## PSME4 – Proteasome activator complex subunit 4, Homo sapiens [Q14997] (entries 1 to 289 of 579)

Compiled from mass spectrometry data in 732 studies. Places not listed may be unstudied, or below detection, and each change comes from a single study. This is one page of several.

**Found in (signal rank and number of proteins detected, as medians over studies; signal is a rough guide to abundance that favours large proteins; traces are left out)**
- gastric cancer cell lines — rank 240 of 7500 (1 study)
- cultured breast cell line — rank 520 of 6900 (1 study)
- pluripotent stem cells — rank 490 of 5600 (1 study)
- naive pluripotent stem cells — rank 470 of 4300 (1 study)
- testis — rank 550 of 5700 (1 study)
- sperm — rank 460 of 3300 (8 studies, middle half 290 to 590)
- OCI-Ly1 cells — rank 760 of 7900 (1 study)
- A549 cells (Homo sapiens with Simian adenovirus Y25 with Severe acute respiratory syndrome coronavirus 2) — rank 750 of 6400 (1 study)
- SK-BR-3 cells — rank 800 of 5600 (1 study)
- MDA-MB-231-LM2 cells — rank 800 of 5600 (1 study)
- HCCLM3 cells — rank 820 of 5800 (1 study)
- NCI-H1568 cells — rank 920 of 7200 (1 study)
- giant cell tumor of bone cells — rank 930 of 7000 (1 study)
- osteosarcoma cells — rank 950 of 7100 (1 study)
- K029A cells — rank 940 of 6600 (1 study)
- D283 Med cells — rank 1100 of 9600 (1 study)
- 1BR3-hTERT cells — rank 1000 of 7400 (1 study)
- KBM-7 cells — rank 1100 of 7500 (1 study)
- SaOS-2 cells — rank 1000 of 7000 (1 study)
- metastatic pancreatic ductal adenocarcinoma tumor — rank 1000 of 7000 (1 study)
- lung endothelial cells — rank 1200 of 8500 (1 study)
- A549-hACE2 cells (Homo sapiens with Severe acute respiratory syndrome coronavirus 2) — rank 1000 of 6700 (1 study)
- aortic endothelial cells — rank 1200 of 8600 (1 study)
- A549-hACE2 cells — rank 1000 of 6700 (1 study)
- brain endothelial cells — rank 1200 of 8500 (1 study)
- 1321N1 cells — rank 1400 of 11000 (1 study)
- kidney endothelial cells — rank 1200 of 8500 (1 study)
- COR-L24 cells — rank 1200 of 8500 (1 study)
- cultured cancer cells — rank 1300 of 8300 (1 study)
- low-grade serous ovarian cancer cells — rank 810 of 3400 (1 study)
- SNU-C5 cells (Homo sapiens with Escherichia coli) — rank 1300 of 9100 (1 study)
- SCaBER cells — rank 1000 of 5400 (1 study)
- anterior lens capsule — rank 1100 of 5500 (1 study)
- MEL202 R625G-DEG cells — rank 1300 of 7900 (1 study)
- mammary epithelial and breast cancer cell lines — rank 980 of 4300 (1 study)
- bronchial epithelial cells — rank 1000 of 4600 (2 studies, 730 to 1300)
- SNU-C5 cells — rank 1400 of 8000 (1 study)
- iPSC-derived neuronal cells — rank 1400 of 7600 (1 study)
- KYSE-270 cells — rank 1500 of 8300 (1 study)
- LM2 cells — rank 1400 of 7400 (1 study)
- TEX cells — rank 1400 of 6800 (1 study)
- osteoblasts — rank 1400 of 7100 (1 study)
- embryoid bodies — rank 1400 of 7200 (1 study)
- NALM-6 cells — rank 1500 of 8100 (1 study)
- cancer cell lines — rank 1400 of 6600 (1 study)
- blood outgrowth endothelial cells — rank 1500 of 8300 (1 study)
- cardiac endothelial cells — rank 1600 of 8400 (1 study)
- MDA-MB-468 cells — rank 1400 of 6200 (4 studies, 790 to 1600)
- liver endothelial cells — rank 1600 of 8400 (1 study)
- MRC-5 cells (Homo sapiens with Simian adenovirus Y25 with Severe acute respiratory syndrome coronavirus 2) — rank 1300 of 5900 (1 study)
- MO3.13 cells — rank 980 of 3200 (1 study)
- A673 cells — rank 1400 of 5900 (2 studies, 970 to 1700)
- SNU-423 cells — rank 1500 of 6600 (1 study)
- A549 cells (Homo sapiens with Influenza B virus) — rank 1300 of 5300 (1 study)
- NIH:OVCAR-3 cells — rank 1300 of 4900 (1 study)
- KCNR cells — rank 1700 of 8700 (1 study)
- MCF7 and T47D cells — rank 1600 of 7400 (1 study)
- A549 cells (Homo sapiens with Human adenovirus C serotype 5) — rank 1400 of 5600 (1 study)
- ES-2 cells — rank 1300 of 4800 (1 study)
- LS180 cells — rank 1900 of 11000 (1 study)
- HEL92.1.7 cells — rank 1400 of 5800 (1 study)
- NCI-H929 cells — rank 1700 of 8500 (1 study)
- RKO cells — rank 1400 of 5900 (7 studies, 570 to 2200)
- trophectoderm-like cells — rank 1700 of 8600 (1 study)
- SU.86.86 cells — rank 1700 of 7900 (1 study)
- Hep3B2.1-7 cells — rank 1500 of 6600 (1 study)
- dermal microvascular endothelial cells — rank 1600 of 6700 (2 studies, 1400 to 1700)
- BT40 cells — rank 1300 of 4600 (1 study)
- neuroblastoma cells — rank 1200 of 3800 (1 study)
- LX-2 cells — rank 1600 of 7300 (2 studies, 1600 to 1700)
- BT-20 cells — rank 1700 of 8100 (1 study)
- ERα-CALUX cells — rank 1300 of 4700 (1 study)
- PSN1 cells — rank 1800 of 8900 (1 study)
- hepatic progenitor cells — rank 1100 of 3400 (1 study)
- bronchial epithelial cells (Homo sapiens with Severe acute respiratory syndrome-related coronavirus) — rank 1400 of 5400 (1 study)
- OE33 cells — rank 1300 of 4600 (2 studies, 960 to 1700)
- Panc 10.05 cells — rank 1500 of 5500 (1 study)
- UT-7 cells — rank 1500 of 5900 (1 study)
- bronchial epithelial cells (Homo sapiens with Severe acute respiratory syndrome coronavirus 2) — rank 1500 of 5400 (1 study)
- U2OS cells — rank 1500 of 5400 (17 studies, middle half 1100 to 2100)
- LNCaP AI cells — rank 1700 of 6700 (1 study)
- SW1990 cells — rank 1700 of 7000 (1 study)
- bone marrow mesenchymal stem cells — rank 1500 of 5500 (2 studies, 740 to 2300)
- SIG-M5 cells — rank 1600 of 5800 (1 study)
- OCI-AML5 cells — rank 1600 of 5900 (1 study)
- JJN-3 cells — rank 1900 of 8400 (1 study)
- head and neck squamous cell carcinoma tumor — rank 2000 of 9200 (1 study)
- WM239A cells — rank 1800 of 7200 (1 study)
- organotypic epidermis — rank 1700 of 6700 (1 study)
- RC-K8 cells — rank 1900 of 7800 (1 study)
- endothelial cells — rank 1400 of 4300 (1 study)
- HEL cells — rank 1600 of 5500 (1 study)
- foreskin fibroblasts — rank 1800 of 7200 (1 study)
- Mast97 cells — rank 2000 of 8700 (1 study)
- SET-2 cells — rank 1700 of 5900 (1 study)
- MAST109 cells — rank 2100 of 8700 (1 study)
- A375 cells — rank 1700 of 6000 (13 studies, middle half 1500 to 2200)
- placenta barrier model — rank 1900 of 7000 (1 study)
- HL-60 cells — rank 1600 of 5500 (4 studies, 1100 to 3600)
- embryonic stem cells — rank 1900 of 7200 (5 studies, 1400 to 4300)
- kidney tubular epithelial cells — rank 2100 of 9200 (1 study)
- RS4;11 cells — rank 1700 of 5800 (1 study)
- JeKo-1 cells — rank 1700 of 5500 (1 study)
- GP2d cells — rank 1800 of 6200 (1 study)
- K562 cells — rank 1800 of 6200 (20 studies, middle half 1000 to 2500)
- IGROV1 cells — rank 1600 of 5200 (1 study)
- NB4 cells — rank 1800 of 6000 (1 study)
- hTERT RPE-1 cells — rank 2000 of 7100 (3 studies, 960 to 3500)
- ovarian clear cell carcinoma cells — rank 1800 of 6100 (1 study)
- hepatocyte-like cells — rank 1300 of 3300 (1 study)
- A549-ACE2 cells — rank 1800 of 5700 (3 studies, 1400 to 3000)
- iPSC-derived neural cells — rank 2100 of 8300 (1 study)
- A549-ACE2 cells (Homo sapiens with Severe acute respiratory syndrome-related coronavirus) — rank 1800 of 5700 (1 study)
- CD8+ CAR-T cells — rank 1900 of 6400 (1 study)
- SKM-1 cells — rank 1800 of 6000 (1 study)
- LM3 cells — rank 1700 of 5300 (1 study)
- U937 cells — rank 1700 of 5400 (6 studies, 1400 to 2400)
- MM6 cells — rank 1800 of 5900 (1 study)
- A2780 cells — rank 2000 of 7300 (3 studies, 1600 to 2700)
- H460 cells — rank 1900 of 6500 (1 study)
- fibroblasts (Homo sapiens with Human betaherpesvirus 5) — rank 2000 of 6900 (1 study)
- NCI-H660 cells — rank 2300 of 9500 (1 study)
- A549-ACE2 cells (Homo sapiens with Severe acute respiratory syndrome coronavirus 2) — rank 1800 of 5700 (3 studies, 1300 to 3100)
- SD-1 cells — rank 1800 of 5700 (1 study)
- urothelial cells — rank 2100 of 7500 (1 study)
- SK-MEL-28 cells — rank 2500 of 11000 (1 study)
- 293T cells — rank 2100 of 7600 (1 study)
- 293T cells (Homo sapiens with Severe acute respiratory syndrome coronavirus 2) — rank 2100 of 7600 (1 study)
- KG-1 cells — rank 1900 of 6000 (1 study)
- fibroblasts (Homo sapiens with Murine respirovirus) — rank 2100 of 7300 (1 study)
- urothelial cells (Homo sapiens with BK polyomavirus) — rank 2100 of 7500 (1 study)
- PL-21 cells — rank 1900 of 5700 (1 study)
- HCT-15 cells — rank 1800 of 5400 (1 study)
- SK-MEL-2 cells — rank 2000 of 6600 (1 study)
- blood — rank 1500 of 3400 (1 study)
- A549 cells (Homo sapiens with Influenza A virus) — rank 2100 of 7100 (4 studies, 730 to 4200)
- GAMG cells — rank 2100 of 7000 (2 studies)
- HBEC3-KT cells — rank 1700 of 4600 (1 study)
- colorectal cancer organoids — rank 2000 of 6300 (2 studies, 1300 to 2700)
- MRC-5 cells — rank 1700 of 4700 (2 studies, 1500 to 2000)
- cancer-associated fibroblasts — rank 2100 of 6700 (2 studies, 1500 to 2700)
- mesangial cells — rank 2100 of 6800 (1 study)
- UPMD2 cells — rank 1400 of 3200 (1 study)
- induced pluripotent stem cells — rank 2200 of 7700 (15 studies, middle half 1600 to 2600)
- Huh7 cells (Homo sapiens with SARS coronavirus) — rank 2100 of 6500 (1 study)
- Ramos cells — rank 1900 of 5500 (4 studies, 1200 to 2400)
- OECM-1 cells — rank 2100 of 6700 (1 study)
- SCC61 cells — rank 1500 of 3300 (1 study)
- HFFF-TERT fibroblasts (Homo sapiens with Human betaherpesvirus 5) — rank 2200 of 7000 (2 studies, 1400 to 2900)
- HCT116 cells — rank 2000 of 6000 (25 studies, middle half 1600 to 2200)
- THP-1 macrophages (Homo sapiens with Vaccinia virus) — rank 2200 of 7200 (1 study)
- OMM2.3 cells — rank 1500 of 3300 (1 study)
- PC-3 cells — rank 2000 of 5800 (10 studies, middle half 1700 to 2500)
- A-498 cells — rank 2300 of 7400 (1 study)
- U1 cells (Homo sapiens with Human immunodeficiency virus 1) — rank 2100 of 6400 (1 study)
- Caco-2 cells — rank 2000 of 5700 (4 studies, 1100 to 2300)
- BJ-5ta cells — rank 2100 of 6400 (1 study)
- SUM159PT cells — rank 2100 of 6000 (4 studies, 840 to 2600)
- Huh7 cells (Homo sapiens with MERS coronavirus) — rank 2200 of 6900 (1 study)
- QH cells — rank 1600 of 3500 (1 study)
- lymphoma cell lines — rank 2500 of 9100 (1 study)
- OCI-AML3 cells — rank 1800 of 4500 (2 studies, 1400 to 2100)
- MCF7-TR cells — rank 1500 of 3100 (1 study)
- NCI-H292 cells — rank 2100 of 6000 (1 study)
- bone marrow stromal stem cells — rank 1600 of 3700 (1 study)
- stem cell-derived cerebral organoids — rank 2000 of 5600 (1 study)
- iPSC-derived cortical neurons — rank 1800 of 4600 (1 study)
- CD4+ CAR-T cells — rank 1900 of 5100 (1 study)
- KURAMOCHI cells — rank 1900 of 5100 (1 study)
- LNCaP cells — rank 2200 of 6300 (5 studies, 1400 to 4400)
- MNT-1 cells — rank 2100 of 5800 (2 studies, 990 to 3100)
- CaOV3 cells — rank 1900 of 5000 (1 study)
- A549 cells — rank 2200 of 6700 (22 studies, middle half 2000 to 2700)
- trophoblast stem cells — rank 2000 of 5200 (2 studies, 1400 to 2500)
- ME-1 cells — rank 2100 of 5800 (1 study)
- HepG2 cells — rank 2200 of 6400 (18 studies, middle half 1800 to 3000)
- glioma stem cells — rank 2500 of 8500 (2 studies, 1300 to 3700)
- OVCAR-8 cells — rank 2200 of 6300 (2 studies, 1400 to 3000)
- Mono-Mac-6 cells — rank 2100 of 6000 (1 study)
- EOL-1 cells — rank 2100 of 5900 (1 study)
- mesenchymal stem cells — rank 2200 of 6300 (3 studies, 1500 to 2600)
- bladder cancer cell lines — rank 1900 of 4900 (1 study)
- LS1034 cells — rank 2500 of 7900 (1 study)
- OCI-AML2 cells — rank 2000 of 5200 (2 studies, 1900 to 2200)
- KG-1a cells — rank 2200 of 6000 (1 study)
- RT-112 cells — rank 1400 of 2600 (1 study)
- 92-1 cells — rank 1500 of 2900 (1 study)
- TT cells — rank 2500 of 8100 (1 study)
- PLB-985 cells — rank 2200 of 5900 (1 study)
- Kasumi-1 cells — rank 1900 of 4500 (3 studies, 1700 to 2100)
- intestinal epithelial cell monolayers — rank 2100 of 5500 (1 study)
- 143B cells — rank 1900 of 4500 (1 study)
- HPAC cells — rank 2200 of 6100 (1 study)
- DAOY cells — rank 2200 of 5900 (2 studies, 1800 to 2600)
- U251 cells — rank 2300 of 6600 (2 studies, 2000 to 2600)
- NT2-D1 cells — rank 2000 of 4800 (1 study)
- blood platelets — rank 1800 of 4100 (1 study)
- QBI-293 cells — rank 2400 of 7000 (1 study)
- MDA-MB-231 cells — rank 2200 of 5700 (20 studies, middle half 1800 to 3000)
- AsPC-1 cells — rank 2100 of 5300 (2 studies, 1600 to 2600)
- SK-N-BE(2) cells (Homo sapiens with Human alphaherpesvirus 3) — rank 2200 of 5600 (1 study)
- SH-SY5Y cells — rank 2500 of 7500 (12 studies, middle half 1600 to 3000)
- fibroblasts (Homo sapiens with human cytomegalovirus) — rank 2400 of 6600 (1 study)
- NCI-H2030 cells — rank 2200 of 5600 (2 studies, 2100 to 2300)
- lung — rank 2700 of 8800 (3 studies, 2300 to 6000)
- MIA PaCa-2 cells — rank 2300 of 6100 (8 studies, middle half 2000 to 2500)
- lentoid bodies — rank 2700 of 8700 (1 study)
- SK-OV-3 cells — rank 2000 of 4900 (2 studies, 1800 to 2200)
- Huh7 cells — rank 2500 of 7400 (9 studies, middle half 2100 to 3500)
- skin fibroblasts — rank 2000 of 4500 (3 studies, 1600 to 3200)
- prostate cancer organoids — rank 2500 of 7100 (1 study)
- HAP1 cells — rank 2500 of 7100 (10 studies, middle half 1100 to 3300)
- LPS141 cells — rank 2400 of 6600 (1 study)
- HFFF-TERT fibroblasts (Homo sapiens with Vaccinia virus) — rank 2500 of 6900 (2 studies, 2300 to 2600)
- UM-UC-3 cells — rank 2100 of 5200 (1 study)
- Huh1 cells — rank 2300 of 5900 (2 studies, 600 to 3900)
- glioblastoma cells — rank 2500 of 7200 (3 studies, 2100 to 3900)
- SCC13 cells — rank 2000 of 4400 (1 study)
- HFFF-TERT fibroblasts — rank 2500 of 6900 (2 studies, 2300 to 2600)
- Ewing sarcoma xenograft tumors (Homo sapiens with Mus musculus) — rank 2200 of 5600 (1 study)
- HUVEC — rank 2400 of 6500 (5 studies, 1500 to 2900)
- EBC-1 cells — rank 2500 of 7100 (1 study)
- Calu-3 cells (Homo sapiens with Severe acute respiratory syndrome coronavirus 2) — rank 2600 of 7400 (3 studies, 1500 to 3500)
- cortical organoids — rank 2200 of 5400 (2 studies, 2100 to 2300)
- HepAD38 cells — rank 2000 of 4400 (1 study)
- keratinocytes — rank 1900 of 4200 (3 studies, 1700 to 2000)
- MEG-01 cells — rank 2600 of 7300 (2 studies, 2300 to 2900)
- AML cells — rank 2400 of 6200 (2 studies, 1300 to 3400)
- T24 cells — rank 2600 of 7700 (2 studies, 1700 to 3600)
- iPS cells — rank 1900 of 3800 (4 studies, 1600 to 2500)
- GSC456 glioblastoma stem cells — rank 2600 of 7000 (1 study)
- UPMM3 cells — rank 1700 of 3200 (1 study)
- MCF-7 cells — rank 2500 of 6700 (16 studies, middle half 1600 to 2900)
- RERF-LC-KJ cells — rank 1800 of 3300 (1 study)
- OVSAHO cells — rank 2200 of 5000 (1 study)
- choroid plexus organoids — rank 2400 of 6300 (1 study)
- Huh7 cells (Homo sapiens with Severe acute respiratory syndrome coronavirus 2) — rank 2400 of 5900 (2 studies, 2100 to 2700)
- SK-MEL-147 cells — rank 2800 of 8000 (1 study)
- lung microvascular endothelial cells — rank 2100 of 4600 (1 study)
- Ewing sarcoma cells — rank 2700 of 7300 (1 study)
- MOLM-13 cells — rank 2400 of 5800 (3 studies, 1200 to 3100)
- HT-29 cells — rank 2800 of 8300 (4 studies, 1500 to 4000)
- PANC-1 cells — rank 2700 of 7200 (4 studies, 1900 to 4000)
- granulosa cells — rank 2200 of 5200 (2 studies, 1800 to 2700)
- iPSC-derived cardiac cells — rank 2600 of 6800 (1 study)
- H4 neuroglioma cells — rank 1900 of 3500 (1 study)
- HFFF2 cells (Homo sapiens with Human betaherpesvirus 5) — rank 2600 of 6800 (1 study)
- DU145 cells — rank 2500 of 6200 (2 studies, 1800 to 3200)
- MCF10A cells — rank 2700 of 7200 (5 studies, 720 to 4100)
- SW1463 cells — rank 3000 of 8600 (1 study)
- dermal lymphatic endothelial cells — rank 2200 of 4600 (1 study)
- iPSC-derived retinal pigment epithelium — rank 2800 of 7600 (1 study)
- blood neutrophils — rank 2000 of 3900 (2 studies, 1800 to 2200)
- heart left ventricle — rank 2600 of 6800 (2 studies, 1800 to 3500)
- HEK293 cells — rank 2700 of 7100 (31 studies, middle half 2000 to 3200)
- fibroblasts — rank 2700 of 7000 (4 studies, 2100 to 4200)
- CHME3 cells — rank 2000 of 3800 (1 study)
- pancreatic cancer cells — rank 2700 of 7000 (2 studies, 2500 to 2900)
- liver sinusoidal endothelial cells — rank 2700 of 6800 (1 study)
- iPSC-derived neurons — rank 2700 of 6900 (5 studies, 1300 to 3100)
- HUVEC-CS cells — rank 2500 of 5900 (1 study)
- 451Lu cells — rank 2000 of 4000 (1 study)
- HFFF-TERT fibroblasts (Homo sapiens with human cytomegalovirus) — rank 2500 of 5800 (1 study)
- cholangiocytes — rank 2800 of 7500 (1 study)
- A1847 cells — rank 2200 of 4400 (1 study)
- LP-1 cells — rank 2900 of 8100 (1 study)
- brain microvascular endothelial cells — rank 2300 of 4900 (5 studies, 2100 to 2400)
- Caco-2 cells (Homo sapiens with Severe acute respiratory syndrome coronavirus 2) — rank 2400 of 5200 (3 studies, 1400 to 2700)
- NCI-H1975 cells — rank 2400 of 5500 (2 studies, 2100 to 2800)
- left atrium — rank 2400 of 5300 (1 study)
- adrenal gland — rank 2400 of 5600 (2 studies, 1300 to 3600)
- H1299 cells — rank 2800 of 7300 (3 studies, 2300 to 3300)
- pancreatic stellate cells — rank 2100 of 4200 (1 study)
- iPSC-derived cardiomyocyte differentiation culture — rank 2200 of 4400 (1 study)
- T47D cells — rank 2500 of 5700 (4 studies, 1200 to 3600)
- HMC3 cells — rank 3000 of 8200 (1 study)
- DLD-1 cells — rank 2400 of 5200 (6 studies, 1500 to 3300)
- H441 cells — rank 2900 of 7700 (2 studies, 2900 to 3000)
- liver spheroids — rank 2600 of 5900 (1 study)
- A375R cells — rank 2500 of 5600 (1 study)
- HEK293T cells — rank 2600 of 6200 (31 studies, middle half 2100 to 3300)
- SQ20B cells — rank 1900 of 3200 (1 study)
- iPSC-derived myoblasts — rank 2500 of 5700 (1 study)
- pleura — rank 2500 of 5500 (1 study)
- medulloblastoma tumor — rank 3100 of 8300 (1 study)
- OV81.2 cells — rank 2900 of 7200 (1 study)
- urothelial tumoroids — rank 2100 of 3800 (1 study)
- SW620 cells — rank 2800 of 6700 (4 studies, 2100 to 3900)
- CD8+ T cells — rank 1800 of 2900 (1 study)